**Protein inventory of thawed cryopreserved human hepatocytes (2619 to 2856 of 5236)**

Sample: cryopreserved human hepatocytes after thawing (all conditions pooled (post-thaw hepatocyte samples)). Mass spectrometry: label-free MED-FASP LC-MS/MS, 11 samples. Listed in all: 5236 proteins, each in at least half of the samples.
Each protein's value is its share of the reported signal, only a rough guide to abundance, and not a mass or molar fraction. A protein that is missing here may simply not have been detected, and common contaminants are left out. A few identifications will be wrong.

- RNASE2 — 19 ppm
- QNG1 — 19 ppm
- PXN — 19 ppm
- HMGN5 — 19 ppm
- YME1L1 — 19 ppm
- NUP85 — 19 ppm
- KDM1A — 19 ppm
- NCSTN — 19 ppm
- RBM27 — 19 ppm
- MGAT2 — 19 ppm
- FUCA2 — 19 ppm
- KRT7 — 19 ppm
- OPTN — 19 ppm
- FARP2 — 19 ppm
- BAG3 — 19 ppm
- RNF40 — 19 ppm
- MRPL55 — 19 ppm
- RBM4/RBM4B — 19 ppm
- CRTAP — 19 ppm
- BCAM — 19 ppm
- HSPA13 — 19 ppm
- NUP50 — 19 ppm
- UFD1 — 19 ppm
- EXOC4 — 19 ppm
- F7 — 19 ppm
- NDUFC1 — 19 ppm
- CPD — 19 ppm
- MYO1E — 19 ppm
- KANK2 — 19 ppm
- SLC9B2 — 19 ppm
- CNOT1 — 19 ppm
- RPUSD4 — 19 ppm
- TCEA3 — 19 ppm
- KANK1 — 19 ppm
- MAPK8/MAPK10 — 19 ppm
- SOWAHC — 19 ppm
- TBL1XR1 — 19 ppm
- PPP2R2A — 19 ppm
- RBM12 — 19 ppm
- AVL9 — 19 ppm
- CRYM — 19 ppm
- OXNAD1 — 18 ppm
- WDR36 — 18 ppm
- MTOR — 18 ppm
- LMF1 — 18 ppm
- MYO5B — 18 ppm
- ARMC1 — 18 ppm
- ATOX1 — 18 ppm
- CLRN3 — 18 ppm
- FXR1 — 18 ppm
- VAC14 — 18 ppm
- CCDC127 — 18 ppm
- HCCS — 18 ppm
- PFAS — 18 ppm
- SCAMP2 — 18 ppm
- HDGFL2 — 18 ppm
- RPF2 — 18 ppm
- CMC2 — 18 ppm
- PLOD2 — 18 ppm
- DTNB — 18 ppm
- XPC — 18 ppm
- CAMK1 — 18 ppm
- SLC6A12 — 18 ppm
- CSTF3 — 18 ppm
- RECQL — 18 ppm
- ANGPTL3 — 18 ppm
- PPP6C — 18 ppm
- ATP6V0A1 — 18 ppm
- DDX42 — 18 ppm
- LUC7L3 — 18 ppm
- SLC7A2 — 18 ppm
- CTSS — 18 ppm
- SRSF4 — 18 ppm
- PDPR — 18 ppm
- HIP1 — 18 ppm
- PPP1R12A — 18 ppm
- USP6NL — 18 ppm
- IFIT1 — 18 ppm
- TMLHE — 18 ppm
- SLC43A1 — 18 ppm
- RBM12B — 18 ppm
- HPN — 18 ppm
- SMARCE1 — 18 ppm
- AKAP17A — 18 ppm
- PROX1 — 18 ppm
- THOC2 — 18 ppm
- OAS3 — 18 ppm
- WBP11 — 18 ppm
- ABCG8 — 18 ppm
- FGL1 — 18 ppm
- GSPT1 — 17 ppm
- RDH10 — 17 ppm
- BOLA3 — 17 ppm
- CDC73 — 17 ppm
- RBM26 — 17 ppm
- MRPS18B — 17 ppm
- VAMP8 — 17 ppm
- PRPSAP2 — 17 ppm
- DNAJC7 — 17 ppm
- LPA — 17 ppm
- IQSEC1 — 17 ppm
- CHP1 — 17 ppm
- RALGAPA2 — 17 ppm
- BPI — 17 ppm
- NDUFAF1 — 17 ppm
- S100A13 — 17 ppm
- SERINC1 — 17 ppm
- F9 — 17 ppm
- CROCC — 17 ppm
- BRI3BP — 17 ppm
- PARVA — 17 ppm
- STAG2 — 17 ppm
- F2 — 17 ppm
- CTSL — 17 ppm
- TRIM56 — 17 ppm
- LSM4 — 17 ppm
- PARD3 — 17 ppm
- SEPTIN10 — 17 ppm
- PLIN4 — 17 ppm
- PTMA — 17 ppm
- FTSJ3 — 17 ppm
- QPCTL — 17 ppm
- GRSF1 — 17 ppm
- TXNDC11 — 17 ppm
- PTER — 17 ppm
- INTS3 — 17 ppm
- VNN1 — 17 ppm
- USP15 — 17 ppm
- PSMD4 — 17 ppm
- MRPL40 — 17 ppm
- OXSR1 — 17 ppm
- TIMM23/TIMM23B — 17 ppm
- ADNP — 17 ppm
- RHOT1 — 17 ppm
- PUS1 — 17 ppm
- EIF3K — 17 ppm
- PI4K2A — 17 ppm
- INTS1 — 17 ppm
- LAMTOR1 — 17 ppm
- MRPL20 — 17 ppm
- SIN3A — 17 ppm
- SNX6 — 16 ppm
- TMEM260 — 16 ppm
- RIGI — 16 ppm
- LIME1 — 16 ppm
- ZC3H11A — 16 ppm
- TOMM6 — 16 ppm
- PTPMT1 — 16 ppm
- MRPL27 — 16 ppm
- LSM14A — 16 ppm
- HERC4 — 16 ppm
- EMC2 — 16 ppm
- VKORC1L1 — 16 ppm
- SNX1 — 16 ppm
- NAP1L4 — 16 ppm
- COPS7A — 16 ppm
- UBA7 — 16 ppm
- PHF3 — 16 ppm
- PEX19/DCAF8 — 16 ppm
- TMUB1 — 16 ppm
- CFI — 16 ppm
- MRPL48 — 16 ppm
- GMDS — 16 ppm
- BSDC1 — 16 ppm
- IGHM — 16 ppm
- SERP1/SERP2 — 16 ppm
- PRRC2C — 16 ppm
- G6PC1 — 16 ppm
- LIPA — 16 ppm
- TMEM11 — 16 ppm
- AMFR — 16 ppm
- PHPT1 — 16 ppm
- PDK2 — 16 ppm
- EHD4 — 16 ppm
- PMM2 — 16 ppm
- TFB1M — 16 ppm
- RALA — 16 ppm
- RAB4A — 16 ppm
- DNAJC8 — 16 ppm
- APOO — 16 ppm
- TPD52L1 — 16 ppm
- MAPRE2 — 16 ppm
- PTRHD1 — 16 ppm
- DPY30 — 16 ppm
- C6 — 16 ppm
- MAN2C1 — 16 ppm
- RAB33B — 16 ppm
- IGHG2 — 16 ppm
- TOE1 — 16 ppm
- GOSR1 — 16 ppm
- CCDC22 — 16 ppm
- XPNPEP2 — 16 ppm
- ZYX — 16 ppm
- EIF2B2 — 16 ppm
- EFHD2 — 16 ppm
- OGFR — 16 ppm
- TOR1B — 16 ppm
- FN3KRP — 16 ppm
- ALG11 — 16 ppm
- DOCK7 — 16 ppm
- WARS2 — 16 ppm
- WDR13 — 16 ppm
- TRIP11 — 16 ppm
- IWS1 — 15 ppm
- SERPINF2 — 15 ppm
- GLTPD2 — 15 ppm
- SLC19A3 — 15 ppm
- HPRT1 — 15 ppm
- PPP2CA/PPP2CB — 15 ppm
- LSM3 — 15 ppm
- SLC30A10 — 15 ppm
- RHOG — 15 ppm
- SBF1 — 15 ppm
- PXMP4 — 15 ppm
- NUB1 — 15 ppm
- GPX2 — 15 ppm
- TAP1 — 15 ppm
- CYP1A1 — 15 ppm
- VPS4B — 15 ppm
- CCS — 15 ppm
- EPB41L5 — 15 ppm
- ALG1 — 15 ppm
- GPS1 — 15 ppm
- CARD19 — 15 ppm
- TIMM29 — 15 ppm
- ADD3 — 15 ppm
- WFS1 — 15 ppm
- SLC35B2 — 15 ppm
- SDHAF4 — 15 ppm
- GMFB — 15 ppm
- FLAD1 — 15 ppm
- GET3 — 15 ppm
- RCC1L — 15 ppm
- CHERP — 15 ppm
- WASHC5 — 15 ppm
- RTF1 — 15 ppm
- CAB39 — 15 ppm
- SERPINA11 — 15 ppm